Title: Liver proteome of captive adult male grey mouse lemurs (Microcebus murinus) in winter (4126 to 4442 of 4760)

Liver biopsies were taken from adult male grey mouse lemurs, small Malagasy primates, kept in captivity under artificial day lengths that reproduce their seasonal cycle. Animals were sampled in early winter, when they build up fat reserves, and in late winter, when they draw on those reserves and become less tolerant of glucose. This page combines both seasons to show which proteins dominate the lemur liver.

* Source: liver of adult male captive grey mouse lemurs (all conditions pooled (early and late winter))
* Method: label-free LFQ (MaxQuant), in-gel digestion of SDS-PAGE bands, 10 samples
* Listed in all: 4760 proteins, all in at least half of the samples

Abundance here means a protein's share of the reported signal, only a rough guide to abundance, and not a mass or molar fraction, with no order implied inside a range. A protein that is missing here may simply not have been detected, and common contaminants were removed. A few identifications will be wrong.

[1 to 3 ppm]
id	protein_name
NP_001296877.1	deoxynucleoside triphosphate triphosphohydrolase SAMHD1
XP_012590786.1	COP9 signalosome complex subunit 7b
XP_012590879.1	snurportin-1
XP_012591229.2	stromal membrane-associated protein 2 isoform X1
XP_012591377.1	vacuolar ATPase assembly integral membrane protein VMA21
XP_012591565.1	lysosomal Pro-X carboxypeptidase isoform X1
XP_012591607.1	ER degradation-enhancing alpha-mannosidase-like protein 3 isoform X5
XP_012591624.1	protein Niban
XP_012591660.1	gap junction beta-1 protein
XP_012592253.1	choline transporter-like protein 1 isoform X6
XP_012592286.1	myotubularin-related protein 6
XP_012593361.2	tetratricopeptide repeat protein 19, mitochondrial isoform X2
XP_012593413.1	ubiquitin carboxyl-terminal hydrolase FAM188A isoform X2
XP_012593664.1	interleukin-33
XP_012593726.1	tubulin-specific chaperone E
XP_012593991.1	deoxyhypusine hydroxylase-like, partial
XP_012593992.1	alpha-1,3-mannosyl-glycoprotein 2-beta-N-acetylglucosaminyltransferase
XP_012594027.1	ras and Rab interactor 3 isoform X4
XP_012594032.2	golgin subfamily A member 5
XP_012594251.1	ribosomal biogenesis protein LAS1L isoform X10
XP_012594357.1	neuropilin-2 isoform X6
XP_012594815.1	reticulocalbin-2
XP_012594886.1	peroxisomal biogenesis factor 7
XP_012595280.1	protein phosphatase 1 regulatory subunit 3B
XP_012595541.1	kinesin heavy chain
XP_012595628.1	dnaJ homolog subfamily B member 2 isoform X3
XP_012596130.1	intraflagellar transport protein 20 homolog
XP_012596456.1	protein ABHD16A isoform X3
XP_012596928.1	Y-box-binding protein 3 isoform X1
XP_012597130.1	trinucleotide repeat-containing gene 6B protein isoform X6
XP_012597668.1	eukaryotic translation initiation factor 4H isoform X3
XP_012597895.1	telomeric repeat-binding factor 2
XP_012598127.1	tyrosine aminotransferase
XP_012598617.1	collagen alpha-1(XII) chain isoform X3
XP_012598778.1	protein FAM91A1 isoform X1
XP_012599203.1	vasorin
XP_012599504.1	ligand of Numb protein X 2 isoform X2
XP_012599615.1	nucleoporin p54 isoform X2
XP_012599826.1	dnaJ homolog subfamily A member 1
XP_012601192.1	minor histocompatibility protein HA-1 isoform X3
XP_012601205.1	dnaJ homolog subfamily B member 9
XP_012601684.1	tyrosine-protein kinase Yes isoform X1
XP_012601913.1	exocyst complex component 3-like protein 4 isoform X2
XP_012602170.1	pseudouridylate synthase 7 homolog isoform X5
XP_012603272.1	MKI67 FHA domain-interacting nucleolar phosphoprotein isoform X2
XP_012603361.1	TOM1-like protein 2 isoform X3
XP_012603445.1	aldehyde dehydrogenase, dimeric NADP-preferring
XP_012603558.1	dolichyl-phosphate beta-glucosyltransferase isoform X2
XP_012603822.1	serine/threonine-protein kinase A-Raf isoform X4
XP_012604400.1	probable histidine--tRNA ligase, mitochondrial isoform X1
XP_012605488.1	growth factor receptor-bound protein 14 isoform X3
XP_012605627.1	polyadenylate-binding protein-interacting protein 2B isoform X2
XP_012605751.1	stromal membrane-associated protein 1 isoform X6
XP_012605812.1	oxysterol-binding protein-related protein 8 isoform X5
XP_012605913.1	stathmin
XP_012606004.1	YTH domain-containing family protein 2 isoform X2
XP_012606012.1	transcription initiation factor TFIID subunit 12 isoform X2
XP_012606465.1	KRR1 small subunit processome component homolog isoform X2
XP_012607835.1	pyrin and HIN domain-containing protein 1-like
XP_012608023.1	FUN14 domain-containing protein 2
XP_012608103.2	ras-related protein Rab-2B
XP_012608494.1	F-box-like/WD repeat-containing protein TBL1XR1 isoform X2
XP_012608599.1	decaprenyl-diphosphate synthase subunit 2 isoform X1
XP_012608609.1	absent in melanoma 1 protein
XP_012608988.1	protein DEK isoform X1
XP_012610304.1	endoplasmic reticulum-Golgi intermediate compartment protein 3 isoform X1
XP_012610502.1	phosphatidate cytidylyltransferase 2 isoform X2
XP_012610739.1	endothelial protein C receptor
XP_012610926.2	gem-associated protein 5
XP_012611065.2	serine/threonine-protein kinase 25
XP_012611161.1	receptor activity-modifying protein 1
XP_012612802.1	ataxin-10 isoform X1
XP_012613003.1	ribosomal protein S6 kinase beta-2
XP_012613425.1	protein-lysine methyltransferase METTL21D isoform X2
XP_012614420.1	sorting nexin-8 isoform X2
XP_012614758.1	integrator complex subunit 1 isoform X1
XP_012614969.1	synaptic functional regulator FMR1 isoform X4
XP_012615093.1	solute carrier family 22 member 3
XP_012615263.1	phosphoserine aminotransferase
XP_012616893.1	trafficking protein particle complex subunit 6A isoform X2
XP_012617138.1	alpha-ketoglutarate-dependent dioxygenase alkB homolog 7, mitochondrial
XP_012617279.1	prostaglandin F2 receptor negative regulator
XP_012617489.1	ankyrin repeat domain-containing protein 46 isoform X4
XP_012617651.1	calcium signal-modulating cyclophilin ligand isoform X1
XP_012618362.1	autophagy-related protein 101
XP_012618418.1	keratin, type II cytoskeletal 7
XP_012619331.1	activating signal cointegrator 1 complex subunit 2 isoform X3
XP_012619796.1	chromobox protein homolog 5 isoform X1
XP_012620520.1	rab GTPase-activating protein 1-like isoform X1
XP_012621527.2	liver carboxylesterase 1-like
XP_012621639.1	TRAF-interacting protein with FHA domain-containing protein A
XP_012621646.1	elongation of very long chain fatty acids protein 6
XP_012621800.1	diphthine--ammonia ligase isoform X1
XP_012621899.1	dnaJ homolog subfamily C member 17
XP_012621934.1	RNA polymerase II-associated protein 1 isoform X1
XP_012622759.1	methionine-R-sulfoxide reductase B2, mitochondrial isoform X1
XP_012623230.1	ubiquilin-4
XP_012623320.1	ephrin-A1
XP_012623564.1	TRPM8 channel-associated factor 2 isoform X1
XP_012623818.1	calmodulin-like protein 4
XP_012623982.1	thiosulfate sulfurtransferase/rhodanese-like domain-containing protein 1 isoform X2
XP_012624863.1	deoxyhypusine hydroxylase
XP_012625225.1	focadhesin isoform X1
XP_012625278.1	F-box/LRR-repeat protein 15
XP_012625284.1	NAD-dependent malic enzyme, mitochondrial isoform X1
XP_012625567.1	ciliary neurotrophic factor receptor subunit alpha
XP_012625624.1	beta-1,4-galactosyltransferase 1
XP_012625771.2	leucine zipper transcription factor-like protein 1
XP_012626187.1	N(4)-(beta-N-acetylglucosaminyl)-L-asparaginase
XP_012626814.2	interferon-related developmental regulator 2
XP_012627043.1	protein kinase C delta type isoform X3
XP_012627640.1	mitoguardin 2 isoform X2
XP_012627914.1	ATP-dependent RNA helicase DDX19A isoform X1
XP_012627966.1	breast cancer anti-estrogen resistance protein 1 isoform X5
XP_012628121.1	nucleoporin Nup37
XP_012628322.1	RNA-binding protein 12B
XP_012628561.1	DNA-directed RNA polymerases I and III subunit RPAC1 isoform X1
XP_012628769.1	mitochondrial assembly of ribosomal large subunit protein 1
XP_012628909.1	HEAT repeat-containing protein 5A isoform X5
XP_012629146.1	zinc finger protein ZPR1
XP_012629605.1	exocyst complex component 3
XP_012629622.1	RNA-binding protein 27
XP_012629725.1	trans-Golgi network integral membrane protein 2
XP_012629849.1	muscleblind-like protein 1 isoform X5
XP_012629892.1	BLOC-1-related complex subunit 5 isoform X3
XP_012630128.1	NF-kappa-B inhibitor beta
XP_012630488.1	RNA-binding protein 42 isoform X2
XP_012630589.2	protein LSM14 homolog A isoform X2
XP_012630601.1	CCAAT/enhancer-binding protein alpha
XP_012630847.1	elongator complex protein 3 isoform X1
XP_012631513.1	leucine-rich repeat-containing protein 41
XP_012631663.1	oxysterol-binding protein-related protein 9 isoform X15
XP_012632283.2	afadin isoform X1
XP_012632323.1	probable tRNA N6-adenosine threonylcarbamoyltransferase, mitochondrial
XP_012632599.1	tRNA (guanine-N(7)-)-methyltransferase isoform X1
XP_012632719.1	casein kinase I isoform X4
XP_012633237.1	caspase recruitment domain-containing protein 6
XP_012633985.1	wiskott-Aldrich syndrome protein family member 3 isoform X2
XP_012634804.1	rab GTPase-binding effector protein 1
XP_012634864.1	platelet glycoprotein Ib alpha chain
XP_012634871.1	beta-enolase
XP_012635003.1	multidrug resistance protein 1
XP_012635017.1	solute carrier family 25 member 40 isoform X2
XP_012635434.1	rho-related GTP-binding protein RhoE
XP_012636172.1	cGMP-inhibited 3,5-cyclic phosphodiesterase B
XP_012636376.1	splicing factor, arginine/serine-rich 15 isoform X4
XP_012636541.1	MAGUK p55 subfamily member 5 isoform X1
XP_012637012.1	clathrin interactor 1 isoform X3
XP_012637907.2	protein Shroom2 isoform X3
XP_012637916.2	patatin-like phospholipase domain-containing protein 4
XP_012638232.2	60S ribosomal export protein NMD3 isoform X2
XP_012638256.1	phosphatidylinositol 3-kinase regulatory subunit alpha isoform X1
XP_012638285.1	glycogenin-1 isoform X2
XP_012638303.1	TSC22 domain family protein 2 isoform X1
XP_012638870.1	cyclin-G-associated kinase-like
XP_012639442.1	suppression of tumorigenicity 5 protein isoform X3
XP_012639498.1	probable dimethyladenosine transferase isoform X1
XP_012639530.1	non-histone chromosomal protein HMG-14-like
XP_012640073.1	spermine synthase
XP_012640903.1	protein NDRG1 isoform X1
XP_012641158.1	cleavage and polyadenylation specificity factor subunit 3
XP_012641561.2	uncharacterized protein LOC105883149
XP_012641585.2	GTPase IMAP family member 7
XP_012641619.1	ATP-binding cassette sub-family B member 8, mitochondrial isoform X3
XP_012641748.1	lanC-like protein 2
XP_012642011.1	protein kinase C delta-binding protein
XP_012642868.1	serine/threonine-protein phosphatase 4 regulatory subunit 2 isoform X1
XP_012642907.1	dnaJ homolog subfamily B member 4 isoform X1
XP_012643161.1	mRNA turnover protein 4 homolog isoform X1
XP_012643485.1	multimerin-2 isoform X2
XP_012643626.2	ethanolaminephosphotransferase 1
XP_012643700.1	CAD protein isoform X4
XP_012643845.1	baculoviral IAP repeat-containing protein 6 isoform X8
XP_012643894.1	interferon-induced, double-stranded RNA-activated protein kinase isoform X5
XP_012644011.1	sorting nexin-24 isoform X1
XP_012644103.1	bifunctional methylenetetrahydrofolate dehydrogenase/cyclohydrolase, mitochondrial
XP_012644108.1	bolA-like protein 3
XP_012644330.1	monoacylglycerol lipase ABHD2 isoform X1
XP_012644374.1	thioredoxin-like protein 4A isoform X1
XP_012644892.1	mapk-regulated corepressor-interacting protein 1 isoform X2
XP_012645013.1	histone deacetylase 10 isoform X5
XP_012645132.1	luc7-like protein 3
XP_012645470.1	cholesterol 7-alpha-monooxygenase
XP_012645614.1	LYR motif-containing protein 1
XP_012645726.1	triple functional domain protein isoform X1
XP_012646531.1	la-related protein 1B isoform X3
XP_020135969.1	mRNA-decapping enzyme 1A isoform X2
XP_020136101.1	leucine-rich repeat-containing protein C10orf11 homolog isoform X4
XP_020136330.1	arginyl-tRNA--protein transferase 1 isoform X7
XP_020136466.1	angiotensin-converting enzyme isoform X1
XP_020137095.1	FLYWCH family member 2
XP_020137689.1	E3 ubiquitin-protein ligase NEDD4-like isoform X2
XP_020138298.1	N-acetylgalactosamine-6-sulfatase
XP_020138510.1	THO complex subunit 5 homolog isoform X2
XP_020138512.1	probable RNA-binding protein 19
XP_020139599.1	histone-arginine methyltransferase CARM1
XP_020139609.1	syntaxin-10 isoform X4
XP_020139796.1	partitioning defective 3 homolog isoform X7
XP_020139913.1	receptor-type tyrosine-protein phosphatase C isoform X6
XP_020140102.1	TBC domain-containing protein kinase-like protein isoform X2
XP_020140145.1	SWI/SNF-related matrix-associated actin-dependent regulator of chromatin subfamily A containing DEAD/H box 1 isoform X1
XP_020140504.1	cullin-4B isoform X4
XP_020140613.1	ADP-ribosylation factor GTPase-activating protein 2-like
XP_020141018.1	WD repeat-containing protein 48 isoform X3
XP_020141118.1	coagulation factor V
XP_020141170.1	zinc finger CCCH domain-containing protein 14
XP_020141514.1	ubiquitin carboxyl-terminal hydrolase 8 isoform X3
XP_020141934.1	inactive N-acetylated-alpha-linked acidic dipeptidase-like protein 2 isoform X4
XP_020142893.1	afadin isoform X4
XP_020143148.1	PAB-dependent poly(A)-specific ribonuclease subunit PAN2 isoform X4
XP_020143619.1	CCR4-NOT transcription complex subunit 10
XP_020144693.1	GDP-D-glucose phosphorylase 1 isoform X1
XP_020145853.1	serine/threonine-protein kinase 24 isoform X2

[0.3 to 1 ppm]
id	name
XP_012591065.1	rap guanine nucleotide exchange factor 2 isoform X7
XP_012591219.2	CAAX prenyl protease 1 homolog
XP_012592075.1	mediator of RNA polymerase II transcription subunit 23 isoform X2
XP_012592911.1	anaphase-promoting complex subunit 4 isoform X1
XP_012594622.1	phosphatidylinositide phosphatase SAC2 isoform X1
XP_012594626.1	mini-chromosome maintenance complex-binding protein isoform X2
XP_012594707.1	protein FAM160B2
XP_012594726.1	septin-6 isoform X6
XP_012594759.1	vinexin isoform X2
XP_012594836.1	F-box only protein 22 isoform X1
XP_012595153.1	cell growth-regulating nucleolar protein isoform X2
XP_012596074.1	dehydrogenase/reductase SDR family member 13
XP_012596806.1	tyrosyl-DNA phosphodiesterase 2 isoform X3
XP_012596870.1	transcriptional repressor p66-alpha isoform X2
XP_012597562.1	YLP motif-containing protein 1 isoform X1
XP_012598226.1	interleukin-1 family member 10
XP_012600268.1	platelet-activating factor acetylhydrolase isoform X2
XP_012600530.1	cGMP-dependent 3,5-cyclic phosphodiesterase isoform X3
XP_012601267.2	paralemmin-1 isoform X2
XP_012603182.1	peroxisome assembly protein 26
XP_012603510.1	ralBP1-associated Eps domain-containing protein 1 isoform X6
XP_012604372.1	glucocorticoid receptor isoform X2
XP_012604550.1	transcription initiation factor TFIID subunit 7
XP_012607057.1	putative RNA-binding protein 15
XP_012608145.1	solute carrier family 2, facilitated glucose transporter member 9-like
XP_012609114.1	elongation of very long chain fatty acids protein 2 isoform X1
XP_012610332.1	attractin isoform X2
XP_012610450.1	bcl-2-like protein 1
XP_012610970.2	BRISC and BRCA1-A complex member 1 isoform X2
XP_012611104.1	cysteine protease ATG4B isoform X1
XP_012611896.1	chloride intracellular channel protein 5 isoform X2
XP_012612113.1	protein unc-119 homolog B
XP_012612871.1	aldehyde dehydrogenase family 3 member B1 isoform X3
XP_012613164.1	FAS-associated death domain protein
XP_012613584.1	ribosome biogenesis protein BRX1 homolog isoform X1
XP_012613806.1	A-kinase anchor protein 8 isoform X2
XP_012614715.1	BRCA1-associated ATM activator 1 isoform X2
XP_012615555.1	zinc finger SWIM domain-containing protein 8
XP_012616017.1	calcium/calmodulin-dependent protein kinase type 1 isoform X2
XP_012617291.1	ganglioside-induced differentiation-associated protein 2
XP_012618008.1	activating signal cointegrator 1 complex subunit 1
XP_012618097.1	bridging integrator 2
XP_012618342.1	multiple inositol polyphosphate phosphatase 1 isoform X2
XP_012619439.1	phosphatidylserine decarboxylase proenzyme, mitochondrial isoform X1
XP_012619573.1	alpha-hemoglobin-stabilizing protein
XP_012620209.1	muscleblind-like protein 3 isoform X5
XP_012620628.1	aspartate--tRNA ligase, mitochondrial
XP_012621011.1	PCI domain-containing protein 2
XP_012621278.1	SWI/SNF-related matrix-associated actin-dependent regulator of chromatin subfamily E member 1 isoform X1
XP_012621558.1	tumor necrosis factor alpha-induced protein 8 isoform X4
XP_012621976.1	vam6/Vps39-like protein isoform X2
XP_012622140.1	spatacsin isoform X2
XP_012622173.1	biogenesis of lysosome-related organelles complex 1 subunit 6 isoform X2
XP_012623370.1	SHC-transforming protein 1 isoform X2
XP_012623397.1	ubiquitin-conjugating enzyme E2 Q1
XP_012624758.1	amyloid beta A4 precursor protein-binding family A member 3
XP_012625602.1	nucleolar protein 6 isoform X1
XP_012625857.1	1-acylglycerol-3-phosphate O-acyltransferase ABHD5 isoform X2
XP_012627004.1	protein polybromo-1 isoform X13
XP_012627904.2	conserved oligomeric Golgi complex subunit 4
XP_012628687.1	mediator of RNA polymerase II transcription subunit 20
XP_012631356.1	diphthamide biosynthesis protein 2 isoform X1
XP_012631682.1	protein KTI12 homolog
XP_012632168.1	protein phosphatase 1F isoform X2
XP_012633221.1	selenoprotein P
XP_012633227.1	F-box only protein 4
XP_012633614.1	dr1-associated corepressor
XP_012634252.1	mitochondrial thiamine pyrophosphate carrier isoform X2
XP_012635728.1	large subunit GTPase 1 homolog
XP_012635846.1	UAP56-interacting factor isoform X2
XP_012636280.1	alpha-tocopherol transfer protein-like
XP_012636821.1	uroporphyrinogen-III synthase isoform X1
XP_012636941.1	metallo-beta-lactamase domain-containing protein 2
XP_012636991.1	THO complex subunit 3
XP_012637549.1	protein RCC2
XP_012638491.1	retinal dehydrogenase 2
XP_012638633.1	tetraspanin-9 isoform X1
XP_012639567.1	CD180 antigen
XP_012639597.1	RNA-binding protein with multiple splicing isoform X3
XP_012639630.1	spermatogenesis-associated protein 5 isoform X3
XP_012640368.1	PDZ and LIM domain protein 3 isoform X2
XP_012643198.1	lariat debranching enzyme
XP_012643376.1	transcription elongation factor A protein-like 5
XP_012643656.1	microtubule-associated protein RP/EB family member 3 isoform X2
XP_012644815.1	PX domain-containing protein kinase-like protein isoform X7
XP_012645499.1	protein-L-isoaspartate O-methyltransferase domain-containing protein 1 isoform X2
XP_012646192.1	peroxisomal membrane protein 11C isoform X3
XP_020135954.1	5-aminolevulinate synthase, nonspecific, mitochondrial isoform X2
XP_020136147.1	phosphatase and actin regulator 4 isoform X5
XP_020137322.1	procollagen-lysine,2-oxoglutarate 5-dioxygenase 3
XP_020137503.1	1-phosphatidylinositol 4,5-bisphosphate phosphodiesterase beta-1
XP_020137830.1	replication factor C subunit 1 isoform X2
XP_020138648.1	glomulin
XP_020139139.1	DNA replication licensing factor MCM2-like
XP_020139345.1	actin-binding LIM protein 3 isoform X7
XP_020139379.1	CD97 antigen
XP_020140011.1	neutrophil cytosol factor 2
XP_020140673.1	tyrosine-protein kinase BTK
XP_020141230.1	kinesin light chain 1-like isoform X5
XP_020141707.1	actin-related protein 10
XP_020143261.1	chromodomain-helicase-DNA-binding protein 4 isoform X7
XP_020145011.1	band 4.1-like protein 4B
XP_020145167.1	negative elongation factor B
XP_020146049.1	translation initiation factor IF-3, mitochondrial